Thoc5 (THO complex subunit 5 homolog) in Mus musculus [Q8BKT7]

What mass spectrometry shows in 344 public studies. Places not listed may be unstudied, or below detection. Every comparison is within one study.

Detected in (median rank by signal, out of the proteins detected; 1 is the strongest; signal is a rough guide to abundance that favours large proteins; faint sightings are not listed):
* intestinal epithelial cells; no. 430 of 7300 (1 study)
* immortalized macrophages; no. 360 of 4900 (1 study)
* MH22a cells; no. 930 of 6300 (1 study)
* naive CD4+ T cells; no. 880 of 3800 (3 studies, 720 to 1800)
* ML-1 cells; no. 1300 of 7000 (1 study)
* N9 microglia; no. 1500 of 6300 (1 study)
* bone marrow pro/pre-B cells; no. 1200 of 4200 (1 study)
* tail tendon; no. 900 of 2300 (1 study)
* NSC-34 cells; no. 1500 of 6300 (1 study)
* lymph node T cells; no. 1600 of 7000 (1 study)
* blood progenitor cells; no. 1800 of 8300 (1 study)
* spermatocytes; no. 1700 of 7000 (1 study)
* cerebral microvessels; no. 1000 of 2300 (1 study)
* T cells; no. 1600 of 6100 (3 studies, 1600 to 3200)
* B cells; no. 1600 of 6000 (3 studies, 1000 to 2100)
* retinal progenitor cells; no. 1500 of 4700 (1 study)
* activated CD4+ T cells; no. 1500 of 4600 (2 studies, 1400 to 1500)
* γδT17 cells; no. 1700 of 6100 (1 study)
* spinal cord neural stem cells; no. 1600 of 5400 (1 study)
* anterior presomitic mesoderm; no. 1900 of 7500 (1 study)
* bone marrow; no. 2000 of 7600 (2 studies, 1200 to 2700)
* somites; no. 2000 of 7500 (1 study)
* E0771 cells; no. 1800 of 6000 (1 study)
* pluripotent stem cells; no. 2000 of 7000 (1 study)
* posterior presomitic mesoderm; no. 2000 of 7400 (1 study)
* activated B cells; no. 2100 of 7800 (2 studies, 1500 to 2600)
* round spermatids; no. 2000 of 7000 (1 study)
* forebrain excitatory neurons; no. 1600 of 4700 (1 study)
* B16-F10 cells; no. 2000 of 7400 (1 study)
* fibroblasts; no. 1900 of 6400 (2 studies, 1800 to 2000)
* CD4+ T cells; no. 2000 of 7100 (7 studies, 1700 to 2600)
* AML12 cells; no. 1500 of 4100 (3 studies, 1500 to 2800)
* cortical GFP-negative cells; no. 1600 of 4700 (1 study)
* kidney medullary cells; no. 1600 of 4200 (1 study)
* spermatogonia; no. 2100 of 7300 (1 study)
* cortical astrocytes; no. 2000 of 6500 (1 study)
* gastruloids; no. 1700 of 5000 (1 study)
* spleen B cells; no. 1900 of 5900 (2 studies)
* colon epithelium (Mus musculus with Citrobacter rodentium); no. 2000 of 6300 (1 study)
* spinal cord stem cell cultures; no. 1800 of 4900 (1 study)
* J774A.1 cells; no. 2100 of 5900 (1 study)
* Th2 cells; no. 2300 of 7200 (2 studies, 2200 to 2300)
* embryo head; no. 2300 of 7400 (1 study)
* forebrain; no. 2400 of 7600 (1 study)
* Hoxb8 progenitor cells; no. 1900 of 4800 (1 study)
* BV-2 cells; no. 2100 of 6200 (3 studies, 2100 to 3000)
* Ba/F3 cells; no. 2000 of 5300 (2 studies, 1700 to 2300)
* head; no. 2100 of 5800 (1 study)
* hepatoma cells; no. 2600 of 8600 (1 study)
* Hepa 1-6 cells; no. 2500 of 7800 (1 study)
* liver sinusoidal endothelial cells; no. 2300 of 6500 (1 study)
* cortical neurons (Mus musculus with West Nile virus); no. 2000 of 4800 (1 study)
* glomeruli; no. 2800 of 9700 (1 study)
* AML cells; no. 2100 of 5600 (1 study)
* naive CD8+ T cells; no. 2000 of 4700 (2 studies, 1600 to 2400)
* embryo; no. 2200 of 5700 (1 study)
* mIMCD-3 cells; no. 2100 of 5100 (2 studies, 1700 to 2500)
* CD8+ T cells; no. 2400 of 6700 (12 studies, middle half 2000 to 2700)
* neural retina; no. 2400 of 6200 (2 studies, 2300 to 2500)
* blood myeloid cells; no. 2300 of 6000 (1 study)
* LM3 cells; no. 2300 of 5800 (1 study)
* microglia; no. 2400 of 6300 (7 studies, 1700 to 3200)
* subcutaneous adipose tissue; no. 2900 of 8700 (1 study)
* visceral adipose tissue; no. 2900 of 8700 (1 study)
* immortalized bone marrow-derived macrophages; no. 2200 of 5100 (3 studies, 2000 to 2600)
* Th17 cells; no. 2100 of 4600 (2 studies, 2000 to 2200)
* kidney tubules; no. 2400 of 6100 (2 studies, 1500 to 3300)
* induced regulatory T cells; no. 1900 of 3800 (1 study)
* iKras PDAC cells; no. 2300 of 5100 (1 study)
* embryonic stem cells; no. 2300 of 5100 (22 studies, middle half 2000 to 2500)
* B16 cells; no. 2400 of 5600 (1 study)
* cytotoxic T cells; no. 2600 of 6600 (5 studies, 2400 to 2700)
* marginal zone B cells; no. 2200 of 4900 (1 study)
* splenic marginal zone B cells; no. 2200 of 4900 (1 study)
* Y1 cells; no. 1900 of 3400 (1 study)
* pancreatic epithelial cells; no. 2400 of 5400 (1 study)
* Hoxb8-derived neutrophils; no. 2000 of 3900 (1 study)
* macrophages; no. 2400 of 5500 (2 studies, 2100 to 2700)
* activated splenocytes; no. 2300 of 5000 (1 study)
* MutuDC cells; no. 2600 of 6400 (1 study)
* BMA3.1A7 cells; no. 2400 of 5500 (1 study)
* small cell lung cancer cells; no. 2500 of 5700 (1 study)
* bone marrow-derived macrophages; no. 2600 of 6200 (8 studies, middle half 2100 to 3400)
* thymus; no. 2900 of 7900 (2 studies, 2800 to 3000)
* Hoxb8-FL cells; no. 1700 of 2600 (1 study)
* podocytes; no. 2500 of 5500 (2 studies, 2200 to 2800)
* lymph node fibroblastic reticular cells; no. 1800 of 2800 (1 study)
* embryonic fibroblasts; no. 2700 of 6400 (17 studies, middle half 2000 to 2900)
* preMegE bone marrow progenitors; no. 2200 of 4200 (1 study)
* spinal cord macrophages; no. 3100 of 8400 (1 study)
* liver endothelial cells; no. 2200 of 4100 (1 study)
* hepatocytes; no. 2700 of 6600 (3 studies, 870 to 3500)
* CLU177 cells; no. 2200 of 4100 (1 study)
* retina; no. 2500 of 5400 (6 studies, 2000 to 2900)
* glomerular endothelial cells; no. 2200 of 4000 (1 study)
* RAW264.7 cells; no. 2400 of 5100 (4 studies, 720 to 3400)
* hematopoietic progenitor cells; no. 2800 of 6600 (1 study)
* lung tumor; no. 2300 of 4400 (1 study)
* Neuro-2a cells; no. 3000 of 7200 (2 studies, 2700 to 3200)
* primary myoblasts; no. 2500 of 5000 (2 studies, 1600 to 3300)
* mesangial cells; no. 2100 of 3500 (1 study)
* skin fibroblasts; no. 2600 of 5400 (1 study)
* blastocyst; no. 2500 of 5100 (2 studies, 2100 to 2900)
* splenic red pulp macrophages; no. 2800 of 6400 (1 study)
* small intestine; no. 2700 of 6000 (2 studies, 2200 to 3200)
* cerebral cortex; no. 2700 of 5700 (2 studies, 1200 to 4200)
* natural killer cells; no. 2400 of 4600 (1 study)
* MEF cells; no. 2500 of 5100 (1 study)
* spleen T cells; no. 2100 of 3300 (1 study)
* Pfa1 cells; no. 2300 of 4100 (1 study)
* ovary; no. 3000 of 6900 (2 studies, 2200 to 3900)
* neural stem cells; no. 2300 of 4000 (3 studies, 1900 to 3700)
* osteoclasts; no. 2100 of 3400 (1 study)
* lung neutrophils; no. 2400 of 4200 (1 study)
* cortical cultures (Mus musculus with Human alphaherpesvirus 1); no. 2300 of 4100 (1 study)
* colon epithelial cells; no. 2800 of 5800 (4 studies, 2500 to 4200)
* preCFU-E bone marrow progenitors; no. 2500 of 4400 (1 study)
* large intestine; no. 3200 of 7300 (1 study)
* IMG microglial cells; no. 3300 of 7700 (2 studies, 2900 to 3700)
* bone marrow inflammatory monocytes; no. 3100 of 6700 (1 study)
* testis; no. 3200 of 7200 (5 studies, 2100 to 4700)
* lung adenocarcinoma cells; no. 2800 of 5500 (1 study)
* GT1-7 cells; no. 2500 of 4200 (1 study)
* inhibitory forebrain neurons; no. 2300 of 3800 (1 study)
* preosteoclasts; no. 2900 of 5600 (1 study)
* spleen; no. 3400 of 7800 (8 studies, middle half 3000 to 3600)
* NIH-3T3 cells; no. 3100 of 6200 (4 studies, 1600 to 3400)
* bone marrow neutrophils; no. 2400 of 3800 (2 studies, 2100 to 2700)
* LLC cells; no. 2900 of 5500 (1 study)
* bEnd.3 cells; no. 2900 of 5300 (2 studies, 2400 to 3300)
* nucleus pulposus; no. 2600 of 4300 (1 study)
* muscle stem cells; no. 3000 of 5900 (2 studies, 2800 to 3200)
* paw skin; no. 3300 of 6900 (2 studies, 3000 to 3700)
* lung; no. 3600 of 7900 (7 studies, 2900 to 5400)
* brain endothelial cells; no. 3000 of 5500 (1 study)
* bone marrow monocytes; no. 2600 of 4100 (1 study)
* glomerulus; no. 3200 of 6200 (2 studies, 2600 to 3800)
* lung fibroblasts; no. 3400 of 7100 (1 study)
* cortical neurons; no. 3100 of 5800 (6 studies, 1900 to 3300)
* intestinal organoids; no. 3000 of 5300 (2 studies, 2500 to 3500)
* cortical cultures; no. 2700 of 4200 (1 study)
* cardiac outflow tract; no. 3300 of 6200 (1 study)
* pancreatic islets; no. 3900 of 8400 (3 studies, 3000 to 3900)
* brown adipose tissue; no. 3300 of 6100 (3 studies, 2700 to 3800)
* neocortex; no. 3000 of 5100 (1 study)
* peritoneal macrophages; no. 3500 of 6800 (1 study)
* Paneth cells (Mus musculus with Salmonella enterica); no. 2900 of 4600 (1 study)
* cultured microglia; no. 3600 of 7000 (1 study)
* liver; no. 3500 of 6500 (24 studies, middle half 2600 to 4200)
* colon (Mus musculus with Citrobacter rodentium); no. 3000 of 4700 (1 study)
* MIN6 cells; no. 4100 of 8300 (1 study)
* kidney glomerulus; no. 4200 of 8800 (1 study)
* stomach; no. 3900 of 7700 (3 studies, 3500 to 4300)
* thoracic aorta; no. 4000 of 7900 (1 study)
* Paneth cells; no. 3100 of 4600 (1 study)
* cerebellum; no. 3700 of 6700 (4 studies, 3300 to 4100)
* small intestine epithelium; no. 3200 of 4900 (1 study)
* astrocytes; no. 3700 of 6200 (1 study)
* pancreatic cancer cells; no. 4000 of 7100 (1 study)
* kidney; no. 3900 of 6700 (7 studies, 1200 to 4900)
* tenocytes; no. 3800 of 6200 (1 study)
* adipose tissue; no. 3900 of 6500 (1 study)
* colon; no. 4500 of 8800 (3 studies, 3700 to 4900)
* subcutaneous white adipose tissue; no. 4100 of 7100 (2 studies)
* heart left ventricle; no. 3500 of 5100 (1 study)
* CGR8 cells; no. 3800 of 6000 (1 study)
* prefrontal cortex; no. 4000 of 6400 (1 study)
* diaphragm; no. 3900 of 6100 (1 study)
* epididymal white adipose tissue; no. 4100 of 6700 (2 studies, 4100 to 4200)
* C2C12 cells; no. 4300 of 7200 (1 study)
* brain; no. 4500 of 7600 (8 studies, middle half 4200 to 4900)
* striatum; no. 4800 of 8800 (1 study)
* thalamus; no. 4900 of 8800 (1 study)
* heart; no. 4000 of 5900 (3 studies, 2300 to 4900)
* gonadal adipose tissue; no. 4200 of 6400 (1 study)
* primary neurons; no. 5100 of 9200 (1 study)
* neuroblastoma tumor; no. 4800 of 8200 (2 studies, 2700 to 7000)
* hippocampus; no. 4700 of 7300 (3 studies, 3800 to 4800)
* pancreas; no. 4700 of 7400 (2 studies)
* forearm bone; no. 4400 of 6400 (1 study)
* gonadal white adipocytes; no. 4800 of 7600 (1 study)
* hippocampal neurons; no. 5000 of 8000 (1 study)
* intestine; no. 5100 of 8000 (1 study)
* dorsal root ganglion; no. 5600 of 8800 (2 studies, 5400 to 5800)

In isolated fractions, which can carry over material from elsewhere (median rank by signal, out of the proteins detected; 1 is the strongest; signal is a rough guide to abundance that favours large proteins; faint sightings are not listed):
* forebrain excitatory neurons, nucleus; no. 310 of 2100 (1 study)
* liver, pericentric heterochromatin; no. 310 of 2100 (1 study)
* embryonic fibroblasts, chromatin gradient fraction 2; no. 340 of 1900 (1 study)
* pachytene/diplotene/diakinesis spermatocytes, chromatin; no. 360 of 2000 (1 study)
* leptotene/zygotene spermatocytes, chromatin; no. 320 of 1700 (1 study)
* liver, nucleus; no. 440 of 2800 (1 study)
* pluripotent stem cells, chromatin; no. 690 of 5600 (1 study)
* brain, pericentric heterochromatin; no. 510 of 2800 (1 study)
* mesothelial cells, membranes; no. 820 of 6000 (1 study)
* embryonic stem cells, chromatin; no. 760 of 4200 (3 studies, 450 to 860)
* embryonic stem cells, nuclear extract; no. 680 of 3200 (2 studies, 680 to 690)
* brain, nucleus; no. 780 of 3100 (1 study)
* early differentiated embryonic stem cells, chromatin; no. 1100 of 4200 (1 study)
* embryonic stem cells, nucleus; no. 1200 of 4200 (3 studies, 740 to 1200)
* C2C12 cells, nucleus; no. 1700 of 5800 (1 study)
* bone marrow, membranes; no. 2300 of 8500 (1 study)

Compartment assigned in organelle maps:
* nucleus; kidney, liver
* nucleus, non-chromatin; E14TG2a cells

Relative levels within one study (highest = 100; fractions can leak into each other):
* blastocyst 100, morula 51, 8-cell embryo 46, late 2-cell embryo 42, down to 4-cell embryo 34
* microglia 100, BV-2 cells 36, cultured microglia 21
* small intestine 100, bone marrow 86, spleen 76, large intestine 72, down to heart 30
* fractions of neural stem cells: nucleus 100, whole 13, cytosol 13
* fractions of 4T1 cells: small extracellular vesicles 100, 2800 g pellet 66, large extracellular vesicles 63, motile vesicles 49, down to blebbisomes 19

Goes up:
* EpCAM+ colonic epithelial cells sorted from distal colon of C57BL/6 mice | wild-type C. rodentium-attached cells (6 dpi) vs uninfected | 1.4× (n=3)
* EpCAM+ colonic epithelial cells sorted from distal colon of C57BL/6 mice | CRM12 C. rodentium-attached cells (6 dpi) vs uninfected | 1.5× (n=3)
* mouse embryonic fibroblasts and early iPSC colonies during reprogramming with Yamanaka factors | CYLD-deficient vs wild-type, day 4 of reprogramming | 1.6× (n=3)
* naive CD4+ T cells purified from spleens of mice | 24 h activation with anti-CD3/CD28 vs resting, young mice | 1.7× (n=3)
* superior mesenteric artery of 14-week-old mice | smooth muscle-specific LRP1 knockout vs wild type | 24× (n=4)

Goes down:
* immortalized mouse macrophages (wild type) | LPS (6 h) vs untreated | 2.8× (n=3)
* immortalized mouse macrophages (wild type) | LPS (24 h) vs untreated | 2.4× (n=3)
* immortalized mouse macrophages with CRISPR MARCKS knockout | LPS (6 h) vs untreated, in MARCKS knockout cells | 3× (n=3)
* immortalized mouse macrophages with CRISPR MARCKS knockout | LPS (24 h) vs untreated, in MARCKS knockout cells | 2.9× (n=3)
* kidney of C57BL/6J mice | 4 weeks vs 1 week of age | 1.6× (n=10)
* Slc33a1 knockout KPK mouse lung cancer cells | Slc33a1 knockout with empty vector vs Slc33a1 cDNA add-back | 1.6× (n=3)
* pancreatic islets of female mice | beta-cell Vps41 knockout vs floxed control | 1.8× (n=3)

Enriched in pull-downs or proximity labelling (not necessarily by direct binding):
* co-immunoprecipitations from mouse N2A cells expressing HA-tagged human SFPQ variants or empty vector | wild-type SFPQ pull-down vs empty vector | 2.7× (n=4)
* co-immunoprecipitations from mouse N2A cells expressing HA-tagged human SFPQ variants or empty vector | altSFPQ pull-down vs empty vector | 2.1× (n=4)

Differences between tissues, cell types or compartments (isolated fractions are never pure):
* extracellular vesicles from mouse 4T1 breast cancer cells | MoVes vs small EVs | 1.8× lower (n=3)
* extracellular vesicles from mouse 4T1 breast cancer cells | MoVes vs large EVs | 1.5× lower (n=3)
* Mus musculus | brain capillary fraction vs whole brain lysate | 2.1× higher (n=4)
* Mus musculus | GFP-positive interneurons vs GFP-negative cells, both sham | 1.5× lower (n=6)
* Mus musculus nuclear extract | kidney vs liver, ZT7 | 1.8× lower (n=3)
* Mus musculus nuclear extract | lung vs liver, ZT7 | 2.3× lower (n=3)
* mouse neural stem cells | nucleus vs whole cell input | 7.7× higher (n=4)
* mouse neural stem cells | nucleus vs cytosol | 7.8× higher (n=4)
* Mus musculus | outer nuclear layer vs photoreceptor segments, in control mice | 11× higher (n=6)
* Mus musculus T-cell blasts | exosomes vs parental cell lysate | 8.7× higher (n=3)

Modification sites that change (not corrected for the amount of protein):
* S28 phosphorylation (Q8BKT7): mouse Ba/F3 pro-B cells expressing JAK2 | JAK2 V617F vs wild-type JAK2, both untreated | 1.5× lower (n=4)
* S28 phosphorylation (Q8BKT7): hippocampus of adult male C57BL/6N mice | pilocarpine-induced status epilepticus vs mock treatment, both 4 h after, diazepam given to both | 2.6× higher (n=4)
* S28 phosphorylation (Q8BKT7): hippocampus of adult male C57BL/6N mice | pilocarpine-induced status epilepticus vs mock treatment, both 24 h after, diazepam given to both | 1.5× higher (n=4)
* S312 phosphorylation (Q8BKT7): mouse 3T3-L1 adipocytes differentiated in culture | chronic insulin vs untreated, both insulin-stimulated | 1.5× lower (n=4)
* S312 phosphorylation (Q8BKT7): mouse Ba/F3 pro-B cells expressing JAK2 | JAK2 V617F vs wild-type JAK2, both untreated | 4.4× higher (n=4)
* S312 phosphorylation (Q8BKT7): mouse Ba/F3 pro-B cells expressing JAK2 | EPO vs untreated, wild-type JAK2 | 4.8× higher (n=4)
* S314 phosphorylation (Q8BKT7): mouse 3T3-L1 adipocytes differentiated in culture | chronic insulin vs untreated, both insulin-stimulated | 1.5× lower (n=4)
* S314 phosphorylation (Q8BKT7): mouse Ba/F3 pro-B cells expressing JAK2 | JAK2 V617F vs wild-type JAK2, both untreated | 2.6× higher (n=4)
* S314 phosphorylation (Q8BKT7): mouse Ba/F3 pro-B cells expressing JAK2 | EPO vs untreated, wild-type JAK2 | 3.1× higher (n=4)
* T19 phosphorylation (Q8BKT7): hippocampus of adult male C57BL/6N mice | pilocarpine-induced status epilepticus vs mock treatment, both 4 h after, diazepam given to both | 1.5× higher (n=4)
* T30 phosphorylation (Q8BKT7): hippocampus of adult male C57BL/6N mice | pilocarpine-induced status epilepticus vs mock treatment, both 4 h after, diazepam given to both | 2.5× higher (n=4)
* T30 phosphorylation (Q8BKT7): hippocampus of adult male C57BL/6N mice | pilocarpine-induced status epilepticus vs mock treatment, both 24 h after, diazepam given to both | 1.4× higher (n=4)
* T328 phosphorylation (Q8BKT7): 3T3-L1 adipocytes differentiated in culture from fibroblasts | BCNU and auranofin (2 h) vs untreated, both without insulin | 3.5× higher (n=4)
* T328 phosphorylation (Q8BKT7): 3T3-L1 adipocytes differentiated in culture from fibroblasts | insulin stimulation vs no insulin, both untreated | 6.1× higher (n=4)
* T328 phosphorylation (Q8BKT7): mouse 3T3-L1 adipocytes differentiated in culture | LY2090314 (100 nM, 20 min) vs DMSO | 2.2× higher (n=4)
* T328 phosphorylation (Q8BKT7): mouse 3T3-L1 adipocytes differentiated in culture | insulin (100 nM, 10 min) vs no insulin, in control cells | quantified only in control insulin (n=6)
* T328 phosphorylation (Q8BKT7): mouse 3T3-L1 adipocytes differentiated in culture | insulin (100 nM, 10 min) vs no insulin, in MPQ-treated cells | quantified only in MPQ insulin (n=4)
* T328 phosphorylation (Q8BKT7): mouse Ba/F3 pro-B cells expressing JAK2 | ruxolitinib and EPO vs EPO alone, wild-type JAK2 | 2.2× lower (n=4)
* T328 phosphorylation (Q8BKT7): ULK1/ULK2 double knockout mouse embryonic fibroblasts | HBSS starvation (1 h) vs fed DMEM, in ULK1-re-expressing cells | 4.5× lower (n=5)
* T328 phosphorylation (Q8BKT7): hippocampus of adult male C57BL/6N mice | pilocarpine-induced status epilepticus vs mock treatment, both 4 h after, diazepam given to both | 2.9× higher (n=4)
* T328 phosphorylation (Q8BKT7): liver of mice | long-acting glucagon analogue vs vehicle, wild type on high-fat diet | 4.4× lower (n=4)
* T328 phosphorylation (Q8BKT7): mouse NMuMG mammary epithelial cells stably expressing the indicated construct | Fgfr2 lacking exon 18 overexpression vs GFP | 1.7× higher (n=4)